## Caenorhabditis elegans C-type LECtin (clec-223)

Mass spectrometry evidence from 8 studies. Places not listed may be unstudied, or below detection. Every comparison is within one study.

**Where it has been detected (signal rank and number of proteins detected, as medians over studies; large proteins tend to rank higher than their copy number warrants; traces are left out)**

whole animal: rank 1500 of 2200 (1 study)
whole organism: rank 2600 of 5100 (2 studies, 1800 to 3300)

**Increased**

single whole adult Caenorhabditis elegans worms; adult day 10 vs adult day 5: 2.2× (n=10)
whole adult C. elegans worms; day 15 vs day 1 of adulthood, wild type: 2.1× (n=4)
whole adult Caenorhabditis elegans worms fed E. coli HT115; tif-1A RNAi vs control RNAi at adult day 12: 1.7× (n=5)
whole adult Caenorhabditis elegans worms fed E. coli HT115; adult day 12 vs adult day 2, both control RNAi: 2.2× (n=5)
1-day-old adult Caenorhabditis elegans wild-type worms; cisplatin (300 ug/ml, 6 h) vs untreated: 1.8× (n=4)
1-day-old adult Caenorhabditis elegans sek-1 mutant worms; cisplatin (300 ug/ml, 6 h) vs untreated, in sek-1 mutants: 1.6× (n=4)

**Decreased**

whole 4-day-old adult Caenorhabditis elegans EG1285 unc-47p::GFP GABAergic reporter worms; 200 µg/mL silica nanoparticles vs water mock control: 3.6× (n=6)